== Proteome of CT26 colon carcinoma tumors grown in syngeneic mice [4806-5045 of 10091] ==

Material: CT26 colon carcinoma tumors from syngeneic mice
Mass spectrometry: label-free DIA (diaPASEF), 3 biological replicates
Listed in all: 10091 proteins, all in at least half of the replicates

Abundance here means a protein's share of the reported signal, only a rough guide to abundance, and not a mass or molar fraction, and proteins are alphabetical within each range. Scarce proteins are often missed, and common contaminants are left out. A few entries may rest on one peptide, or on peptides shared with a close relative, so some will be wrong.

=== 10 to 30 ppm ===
Abca2 – ATP-binding cassette sub-family A member 2 [P41234]
Abhd17b – Alpha/beta hydrolase domain-containing protein 17B [Q7M759]
Acss2 – Acetyl-coenzyme A synthetase, cytoplasmic [Q9QXG4]
Actg2 – Actin, gamma-enteric smooth muscle [P63268]
Acyp2 – Acylphosphatase-2 [P56375]
Adi1 – Acireductone dioxygenase [Q99JT9]
Akap8l – A-kinase anchor protein 8-like [Q9R0L7]
Alg11 – GDP-Man:Man(3)GlcNAc(2)-PP-Dol alpha-1,2-mannosyltransferase [Q3TZM9]
Angel2 – Protein angel homolog 2 [Q8K1C0]
Ankrd13a – Ankyrin repeat domain-containing protein 13A [Q80UP5]
Ankzf1 – tRNA endonuclease ANKZF1 [Q80UU1]
Aplf – Aprataxin and PNK-like factor [Q9D842]
Apoc4 – Apolipoprotein C-IV [Q61268]
Arhgap29 – Rho GTPase-activating protein 29 [Q8CGF1]
Arhgef10l – Rho guanine nucleotide exchange factor 10-like protein [A2AWP8]
Ascc1 – Activating signal cointegrator 1 complex subunit 1 [Q9D8Z1]
Asf1b – Histone chaperone ASF1B [Q9DAP7]
Atf7ip – Activating transcription factor 7-interacting protein 1 [Q7TT18]
Atg101 – Autophagy-related protein 101 [Q9D8Z6]
Atp5if1 – ATPase inhibitor, mitochondrial [O35143]
Atp6ap2 – Renin receptor [Q9CYN9]
B4gat1 – Beta-1,4-glucuronyltransferase 1 [Q8BWP8]
Bcl7c – B-cell CLL/lymphoma 7 protein family member C [O08664]
Bnip3 – BCL2/adenovirus E1B 19 kDa protein-interacting protein 3 [O55003]
Bod1l – Biorientation of chromosomes in cell division protein 1-like 1 [E9Q6J5]
Brap – BRCA1-associated protein [Q99MP8]
Brd8 – Bromodomain-containing protein 8 [Q8R3B7]
Brd9 – Bromodomain-containing protein 9 [Q3UQU0]
C1ra – Complement C1r-A subcomponent [Q8CG16]
C4bpa – C4b-binding protein [P08607]
C9 – Complement component C9 [P06683]
Camk1d – Calcium/calmodulin-dependent protein kinase type 1D [Q8BW96]
Casp9 – Caspase-9 [Q8C3Q9]
Ccdc167 – Coiled-coil domain-containing protein 167 [Q9D162]
Ccdc9 – Coiled-coil domain-containing protein 9 [Q8VC31]
Ccnh – Cyclin-H [Q61458]
Cd163 – Scavenger receptor cysteine-rich type 1 protein M130 [Q2VLH6]
Cd5l – CD5 antigen-like [Q9QWK4]
Cd84 – SLAM family member 5 [Q18PI6]
Cdca8 – Borealin [Q8BHX3]
Cdk16 – Cyclin-dependent kinase 16 [Q04735]
Cebpb – CCAAT/enhancer-binding protein beta [P28033]
Chrac1 – Chromatin accessibility complex protein 1 [Q9JKP8]
Cks2 – Cyclin-dependent kinases regulatory subunit 2 [P56390]
Clcn3 – H(+)/Cl(-) exchange transporter 3 [P51791]
Clcn7 – H(+)/Cl(-) exchange transporter 7 [O70496]
Clec12a – C-type lectin domain family 12 member A [Q504P2]
Clgn – Calmegin [P52194]
Clk3 – Dual specificity protein kinase CLK3 [O35492]
Cnot7 – CCR4-NOT transcription complex subunit 7 [Q60809]
Cnot8 – CCR4-NOT transcription complex subunit 8 [Q9D8X5]
Cnp – 2',3'-cyclic-nucleotide 3'-phosphodiesterase [P16330]
Cox19 – Cytochrome c oxidase assembly protein COX19 [Q8K0C8]
Cpn2 – Carboxypeptidase N subunit 2 [Q9DBB9]
Crip2 – Cysteine-rich protein 2 [Q9DCT8]
Crocc – Rootletin [Q8CJ40]
Ctdspl2 – CTD small phosphatase-like protein 2 [Q8BG15]
Ctsk – Cathepsin K [P55097]
Ctu1 – Cytoplasmic tRNA 2-thiolation protein 1 [Q99J10]
Cuedc2 – CUE domain-containing protein 2 [Q9CXX9]
Cxxc1 – CXXC-type zinc finger protein 1 [Q9CWW7]
Cyth3 – Cytohesin-3 [O08967]
Dap – Death-associated protein 1 [Q91XC8]
Dda1 – DET1- and DDB1-associated protein 1 [Q9D9Z5]
Dohh – Deoxyhypusine hydroxylase [Q99LN9]
Dpp8 – Dipeptidyl peptidase 8 [Q80YA7]
Edc3 – Enhancer of mRNA-decapping protein 3 [Q8K2D3]
Eipr1 – EARP and GARP complex-interacting protein 1 [Q8K0G5]
Elp5 – Elongator complex protein 5 [Q99L85]
Elp6 – Elongator complex protein 6 [Q8BK75]
Emp2 – Epithelial membrane protein 2 [O88662]
Ep400 – E1A-binding protein p400 [Q8CHI8]
Esam – Endothelial cell-selective adhesion molecule [Q925F2]
Fam83h – Protein FAM83H [Q148V8]
Fbxl20 – F-box/LRR-repeat protein 20 [Q9CZV8]
Fmo5 – Flavin-containing monooxygenase 5 [P97872]
Foxred1 – FAD-dependent oxidoreductase domain-containing protein 1 [Q3TQB2]
Fyttd1 – UAP56-interacting factor [Q91Z49]
Gdap2 – Ganglioside-induced differentiation-associated protein 2 [Q9DBL2]
Gemin2 – Gem-associated protein 2 [Q9CQQ4]
Gne – Bifunctional UDP-N-acetylglucosamine 2-epimerase/N-acetylmannosamine kinase [Q91WG8]
Gosr2 – Golgi SNAP receptor complex member 2 [O35166]
Gpld1 – Phosphatidylinositol-glycan-specific phospholipase D [O70362]
Gtf2e1 – General transcription factor IIE subunit 1 [Q9D0D5]
H2-DMa – Class II histocompatibility antigen, M alpha chain [P28078]
Heatr5a – HEAT repeat-containing protein 5A [Q5PRF0]
Hltf – Helicase-like transcription factor [Q6PCN7]
Hrob – Homologous recombination OB-fold protein [Q32P12]
Hscb – Iron-sulfur cluster co-chaperone protein HscB [Q8K3A0]
Hsf1 – Heat shock factor protein 1 [P38532]
Iah1 – Isoamyl acetate-hydrolyzing esterase 1 homolog [Q9DB29]
Inpp5d – Phosphatidylinositol 3,4,5-trisphosphate 5-phosphatase 1 [Q9ES52]
Ipo13 – Importin-13 [Q8K0C1]
Iqsec2 – IQ motif and SEC7 domain-containing protein 2 [Q5DU25]
Jchain – Immunoglobulin J chain [P01592]
Kdm2a – Lysine-specific demethylase 2A [P59997]
Kgd4 – Alpha-ketoglutarate dehydrogenase component 4 [Q9CQX8]
Klhl9 – Kelch-like protein 9 [Q6ZPT1]
Kti12 – Protein KTI12 homolog [Q9D1R2]
Lage3 – EKC/KEOPS complex subunit Lage3 [Q9CR70]
Leprot – Leptin receptor gene-related protein [O89013]
Loxl3 – Lysyl oxidase homolog 3 [Q9Z175]
Lrp1b – Low-density lipoprotein receptor-related protein 1B [Q9JI18]
Lsm14a – Protein LSM14 homolog A [Q8K2F8]
Map2k6 – Dual specificity mitogen-activated protein kinase kinase 6 [P70236]
Map7d1 – MAP7 domain-containing protein 1 [A2AJI0]
Mapre2 – Microtubule-associated protein RP/EB family member 2 [Q8R001]
Mbl2 – Mannose-binding protein C [P41317]
Meaf6 – Chromatin modification-related protein MEAF6 [Q2VPQ9]
Med24 – Mediator of RNA polymerase II transcription subunit 24 [Q99K74]
Med25 – Mediator of RNA polymerase II transcription subunit 25 [Q8VCB2]
Med27 – Mediator of RNA polymerase II transcription subunit 27 [Q9DB40]
Mepce – 7SK snRNA methylphosphate capping enzyme [Q8K3A9]
Met – Hepatocyte growth factor receptor [P16056]
Mprip – Myosin phosphatase Rho-interacting protein [P97434]
Mpv17 – Mitochondrial inner membrane protein Mpv17 [P19258]
Mrm1 – rRNA methyltransferase 1, mitochondrial [Q99J25]
Mtg1 – Mitochondrial ribosome-associated GTPase 1 [Q8R2R6]
Nagpa – N-acetylglucosamine-1-phosphodiester alpha-N-acetylglucosaminidase [Q8BJ48]
Ncapd3 – Condensin-2 complex subunit D3 [Q6ZQK0]
Ncor1 – Nuclear receptor corepressor 1 [Q60974]
Ncor2 – Nuclear receptor corepressor 2 [Q9WU42]
Ndufv3 – NADH dehydrogenase [ubiquinone] flavoprotein 3, mitochondrial [Q8BK30]
Nedd9 – Enhancer of filamentation 1 [O35177]
Ngef – Ephexin-1 [Q8CHT1]
Nnmt – Nicotinamide N-methyltransferase [O55239]
Nol7 – U3 small nucleolar RNA-associated protein NOL7 [Q9D7Z3]
Notch3 – Neurogenic locus notch homolog protein 3 [Q61982]
Nsun4 – 5-cytosine rRNA methyltransferase NSUN4 [Q9CZ57]
Numbl – Numb-like protein [O08919]
Orc4 – Origin recognition complex subunit 4 [O88708]
Otulinl – Inactive ubiquitin thioesterase OTULINL [Q3TVP5]
P01647 – Ig kappa chain V-V region HP 124E1
P3h2 – Prolyl 3-hydroxylase 2 [Q8CG71]
Pak4 – Serine/threonine-protein kinase PAK 4 [Q8BTW9]
Palld – Palladin [Q9ET54]
Pard3 – Partitioning defective 3 homolog [Q99NH2]
Patz1 – POZ (BTB) and AT hook-containing zinc finger 1 [Q5NBY9]
Pdk4 – [Pyruvate dehydrogenase (acetyl-transferring)] kinase isozyme 4, mitochondrial [O70571]
Pfkfb4 – 6-phosphofructo-2-kinase/fructose-2,6-bisphosphatase 4 [Q6DTY7]
Phf10 – PHD finger protein 10 [Q9D8M7]
Pik3cg – Phosphatidylinositol 4,5-bisphosphate 3-kinase catalytic subunit gamma isoform [Q9JHG7]
Pik3r1 – Phosphatidylinositol 3-kinase regulatory subunit alpha [P26450]
Pkd2 – Polycystin-2 [O35245]
Plpp3 – Phospholipid phosphatase 3 [Q99JY8]
Polb – DNA polymerase beta [Q8K409]
Polr1e – DNA-directed RNA polymerase I subunit RPA49 [Q8K202]
Polr1g – DNA-directed RNA polymerase I subunit RPA34 [Q76KJ5]
Ppil3 – Peptidyl-prolyl cis-trans isomerase-like 3 [Q9D6L8]
Ppp1r12c – Protein phosphatase 1 regulatory subunit 12C [Q3UMT1]
Ppp1r13l – RelA-associated inhibitor [Q5I1X5]
Ppp2r2d – Serine/threonine-protein phosphatase 2A 55 kDa regulatory subunit B delta isoform [Q925E7]
Prrc1 – Protein PRRC1 [Q3UPH1]
Ptprb – Receptor-type tyrosine-protein phosphatase beta [B2RU80]
Ptrhd1 – Putative peptidyl-tRNA hydrolase PTRHD1 [D3Z4S3]
Q3U6N9 – UPF0488 protein C8orf33 homolog
Q6PIU9 – Uncharacterized protein FLJ45252 homolog
Rab30 – Ras-related protein Rab-30 [Q923S9]
Racgap1 – Rac GTPase-activating protein 1 [Q9WVM1]
Ralbp1 – RalA-binding protein 1 [Q62172]
Rbl1 – Retinoblastoma-like protein 1 [Q64701]
Rbm12b2 – RNA-binding protein 12B-B [Q66JV4]
Rbmx2 – RNA-binding motif protein, X-linked 2 [Q8R0F5]
Rbp4 – Retinol-binding protein 4 [Q00724]
Rcn3 – Reticulocalbin-3 [Q8BH97]
Relch – RAB11-binding protein RELCH [Q148V7]
Rhd – Blood group Rh(D) polypeptide [Q8CF94]
Rimoc1 – RAB7A-interacting MON1-CCZ1 complex subunit 1 [Q8BR90]
Riok1 – Serine/threonine-protein kinase RIO1 [Q922Q2]
Rnaseh2b – Ribonuclease H2 subunit B [Q80ZV0]
Rnpc3 – RNA-binding region-containing protein 3 [Q3UZ01]
Rps6kc1 – Ribosomal protein S6 kinase delta-1 [Q8BLK9]
Saal1 – Protein SAAL1 [Q9D2C2]
Sc5d – Lathosterol oxidase [O88822]
Scd4 – Stearoyl-CoA desaturase 4 [Q6T707]
Sema4c – Semaphorin-4C [Q64151]
Septin6 – Septin-6 [Q9R1T4]
Setdb1 – Histone-lysine N-methyltransferase SETDB1 [O88974]
Sgf29 – SAGA-associated factor 29 [Q9DA08]
Sgms1 – Phosphatidylcholine:ceramide cholinephosphotransferase 1 [Q8VCQ6]
Sik3 – Serine/threonine-protein kinase SIK3 [Q6P4S6]
Slbp – Histone RNA hairpin-binding protein [P97440]
Slc15a4 – Solute carrier family 15 member 4 [Q91W98]
Slc27a1 – Long-chain fatty acid transport protein 1 [Q60714]
Slc35a1 – CMP-sialic acid transporter [Q61420]
Slc35a2 – UDP-galactose translocator [Q9R0M8]
Slc39a10 – Zinc transporter ZIP10 [Q6P5F6]
Slc39a11 – Zinc transporter ZIP11 [Q8BWY7]
Slc39a13 – Zinc transporter ZIP13 [Q8BZH0]
Slc39a6 – Zinc transporter ZIP6 [Q8C145]
Slc41a3 – Solute carrier family 41 member 3 [Q921R8]
Slc4a2 – Anion exchange protein 2 [P13808]
Slc52a2 – Solute carrier family 52, riboflavin transporter, member 2 [Q9D8F3]
Slc7a6os – Probable RNA polymerase II nuclear localization protein SLC7A6OS [Q7TPE5]
Slfn1 – Schlafen family member 1 [Q9Z0I7]
Slx9 – Ribosome biogenesis protein SLX9 homolog [P58468]
Smarcd1 – SWI/SNF-related matrix-associated actin-dependent regulator of chromatin subfamily D member 1 [Q61466]
Sncg – Gamma-synuclein [Q9Z0F7]
Spc24 – Kinetochore protein Spc24 [Q9D083]
Spns1 – Protein spinster homolog 1 [Q8R0G7]
Srek1 – Splicing regulatory glutamine/lysine-rich protein 1 [Q8BZX4]
Ssh3 – Protein phosphatase Slingshot homolog 3 [Q8K330]
Steap3 – Metalloreductase STEAP3 [Q8CI59]
Sumf1 – Formylglycine-generating enzyme [Q8R0F3]
Synj1 – Synaptojanin-1 [Q8CHC4]
Taok2 – Serine/threonine-protein kinase TAO2 [Q6ZQ29]
Tatdn1 – Deoxyribonuclease TATDN1 [Q6P8M1]
Tbcel – Tubulin-specific chaperone cofactor E-like protein [Q8C5W3]
Tecpr1 – Tectonin beta-propeller repeat-containing protein 1 [Q80VP0]
Tefm – Transcription elongation factor, mitochondrial [Q5SSK3]
Tenm3 – Teneurin-3 [Q9WTS6]
Terf2 – Telomeric repeat-binding factor 2 [O35144]
Tm2d3 – TM2 domain-containing protein 3 [Q8BJ83]
Tmem143 – Transmembrane protein 143 [Q8VD26]
Tmem179b – Transmembrane protein 179B [Q9CY24]
Tmem18 – Transmembrane protein 18 [Q3TUD9]
Tmf1 – TATA element modulatory factor [B9EKI3]
Tmprss13 – Transmembrane protease serine 13 [Q5U405]
Tnfaip8l1 – Tumor necrosis factor alpha-induced protein 8-like protein 1 [Q8K288]
Toe1 – Target of EGR1 protein 1 [Q9D2E2]
Tp53rkb – EKC/KEOPS complex subunit Tp53rkb [Q99PW4]
Tpcn2 – Two pore channel protein 2 [Q8BWC0]
Trim14 – Tripartite motif-containing protein 14 [Q8BVW3]
Trim21 – E3 ubiquitin-protein ligase TRIM21 [Q62191]
Tspan9 – Tetraspanin-9 [Q8BJU2]
Ttc39b – Tetratricopeptide repeat protein 39B [Q8BYY4]
Ttc9c – Tetratricopeptide repeat protein 9C [Q810A3]
Tusc3 – Dolichyl-diphosphooligosaccharide--protein glycosyltransferase subunit TUSC3 [Q8BTV1]
Ube2d1 – Ubiquitin-conjugating enzyme E2 D1 [P61080]
Urb1 – Nucleolar pre-ribosomal-associated protein 1 [Q571H0]
Vma12 – Vacuolar ATPase assembly protein VMA12 [Q5SYH2]
Vps37c – Vacuolar protein sorting-associated protein 37C [Q8R105]
Wdr70 – WD repeat-containing protein 70 [Q3TWF6]
Wipi1 – WD repeat domain phosphoinositide-interacting protein 1 [Q8R3E3]
Yif1a – Protein YIF1A [Q91XB7]
Ylpm1 – YLP motif-containing protein 1 [Q9R0I7]
Zdhhc5 – Palmitoyltransferase ZDHHC5 [Q8VDZ4]
Znf512 – Zinc finger protein 512 [Q69Z99]
Znf598 – E3 ubiquitin-protein ligase ZNF598 [Q80YR4]
Znhit2 – Zinc finger HIT domain-containing protein 2 [Q9QY66]